# Homo sapiens SIAH1, E3 ubiquitin-protein ligase SIAH1 [Q8IUQ4]

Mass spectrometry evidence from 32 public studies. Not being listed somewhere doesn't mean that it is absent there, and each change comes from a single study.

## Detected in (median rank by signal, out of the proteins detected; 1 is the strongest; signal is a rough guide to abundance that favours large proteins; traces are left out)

cerebral cortex | #3400 of 5500 (1 study)
MDA-MB-231 cells | #4700 of 9400 (1 study)
trophectoderm-like cells | #4600 of 8600 (1 study)
iPSC-derived dopaminergic neurons | #4700 of 8800 (1 study)
embryonic stem cells | #4500 of 7200 (1 study)
induced pluripotent stem cells | #4900 of 8000 (2 studies, 4700 to 5000)
MCF-7 cells | #4900 of 7400 (1 study)
A2780 cells | #4900 of 7300 (1 study)
Jurkat cells | #5000 of 7500 (1 study)
lymphoma cell lines | #5600 of 9100 (1 study)
SW480 cells | #5500 of 7900 (1 study)
SW620 cells | #5500 of 7900 (1 study)
SH-SY5Y cells | #6300 of 9400 (1 study)
prostate cancer cells | #6600 of 9600 (1 study)
Merkel cell carcinoma xenograft tumor (Homo sapiens with Mus musculus) | #7300 of 11000 (1 study)
HCT116 cells | #7400 of 11000 (1 study)
MDA-MB-468 cells | #7500 of 11000 (1 study)

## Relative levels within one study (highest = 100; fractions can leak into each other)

BT-20 cells 100, SUM149PT cells 81, HCC1143 cells 64, CAL-51 cells 63, down to T47D cells 35

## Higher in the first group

TGS1 knockdown vs control shRNA — human acute myeloid leukaemia cells — quantified only in TGS1 knockdown (n=3)
MLN4924 (2 µM, 6 h) vs DMSO — human HEK293T cells — quantified only in MLN4924 6 h (n=3)
C6L-deleted vs wild-type vaccinia virus infection (12 h) — human HFFF-TERT fibroblasts — 1.4x (n=3)
MG132 (from 2 h after infection) vs no MG132, in vaccinia virus infection at 12 h — human HFFF-TERT fibroblasts — 1.5x (n=3)
day 8 vs day 0 of neuronal induction, 3D culture — human ReNcell neural stem cells differentiated into neurons — 1.5x (n=2)
day 18 vs day 0 of neuronal induction, 3D culture — human ReNcell neural stem cells differentiated into neurons — 1.7x (n=2)
10 µM TBBPA vs DMSO (8 days) — in vitro differentiated human SGBS adipocytes — 2.3x (n=4)
10 µM TCBPA vs DMSO (8 days) — in vitro differentiated human SGBS adipocytes — 1.9x (n=4)

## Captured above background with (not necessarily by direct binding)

anti-SND1 pull-down vs IgG, uninfected cells — co-immunoprecipitations from human A549-ACE2 cells — 6.9x (n=2)
anti-SND1 pull-down vs IgG, SARS-CoV-2 infected cells — co-immunoprecipitations from human A549-ACE2 cells — 7.8x (n=2)
GFP-TAF2-IDR pull-down vs control pull-down — anti-GFP pull-downs from human cultured cells — 3.2x (n=4)
UTP4-GFP pull-down vs control — anti-GFP pull-downs from human HCT116 cells — 5.7x (n=3)
PES1-GFP pull-down vs untagged control — anti-GFP pull-downs from human HCT116 cells — 3.4x (n=5)
GFP-A151R pull-down vs GFP alone — anti-GFP pull-downs from human HEK293 cells infected with ASFV — quantified only in A151R (n=3)
GFP-MGF360-21R pull-down vs GFP alone — anti-GFP pull-downs from human HEK293 cells infected with ASFV — quantified only in MGF360-21R (n=3)
GFP-NRBP1 pull-down vs wild-type cells (no GFP), untreated — anti-GFP pull-downs from human HEK293 cells — 3.1x (n=5, technical repeats)
GFP-NRBP1 pull-down vs wild-type cells (no GFP), both treated with 0.5 M sorbitol for 30 min — anti-GFP pull-downs from human HEK293 cells — 3x (n=5, technical repeats)
EGFP-MAST1 truncation mast27 pull-down vs EGFP alone — GFP-Trap pull-downs from human HEK293 cells overexpressing EGFP-tagged constructs — 18x (n=3)
EGFP-MAST1 truncation mast116 pull-down vs EGFP alone — GFP-Trap pull-downs from human HEK293 cells overexpressing EGFP-tagged constructs — 15x (n=3)
EGFP-MAST1 truncation mast168 pull-down vs EGFP alone — GFP-Trap pull-downs from human HEK293 cells overexpressing EGFP-tagged constructs — 14x (n=3)
ubiquitin pull-down vs empty beads — Strep-Tactin pull-downs from human HEK293T cell lysate — quantified only in ubiquitin (n=3)
Strep-tagged ubiquitin pull-down vs empty beads — Strep-Tactin pull-downs from human HEK293T whole cell extract — quantified only in Ub wild type (n=3)
ALMS1-sfGFP pull-down vs untagged control pull-down — anti-GFP pull-downs from human HEK293T cells — 2.5x (n=7)
FLAG-USP19 pull-down vs FLAG-MXRA8 pull-down — anti-FLAG pull-downs from human HEK293T cells — quantified only in USP19 bait (n=4)
BirA-TRIM2 wild type vs BirA alone, both with proteasome inhibitor — streptavidin pull-downs of biotinylated AviTag-ubiquitin from human HEK293T cells co-expressing HA-BirA fusions — 2.6x (n=4)